## GIR2 Protein GIR2, Saccharomyces cerevisiae

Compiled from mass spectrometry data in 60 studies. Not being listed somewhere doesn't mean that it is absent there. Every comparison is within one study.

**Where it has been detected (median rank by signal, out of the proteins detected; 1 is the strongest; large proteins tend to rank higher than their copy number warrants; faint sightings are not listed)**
- cultured cells | no. 1400 of 3400 (58 studies, middle half 1200 to 1800)

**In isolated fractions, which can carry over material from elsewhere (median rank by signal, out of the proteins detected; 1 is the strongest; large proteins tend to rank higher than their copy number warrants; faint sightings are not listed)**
- cultured cells, 78,000 g pellet | no. 640 of 2800 (1 study)
- cultured cells, 24,000 g pellet | no. 940 of 3400 (1 study)

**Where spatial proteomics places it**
- cytosol | yeast cells

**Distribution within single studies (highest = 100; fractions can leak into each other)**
- fractions of cultured cells: 78,000 g pellet 100, cytosol 75, 24,000 g pellet 74, 12,000 g pellet 40, down to 3,000 g pellet 21

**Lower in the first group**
- 37 °C for 60 min vs 25 °C, Hsf1-depleted Msn2/4-deleted cells [Saccharomyces cerevisiae cells]: 2.4x (n=3)

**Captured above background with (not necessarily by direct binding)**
- GFP-Sgt1 pull-down vs GFP alone, at 30 °C [anti-GFP pull-downs from Saccharomyces cerevisiae cells expressing GFP or GFP-Sgt1]: 2.3x (n=4)
- GFP-Sgt1 pull-down vs GFP alone, after heat shock at 42 °C for 30 min [anti-GFP pull-downs from Saccharomyces cerevisiae cells expressing GFP or GFP-Sgt1]: 2.5x (n=4)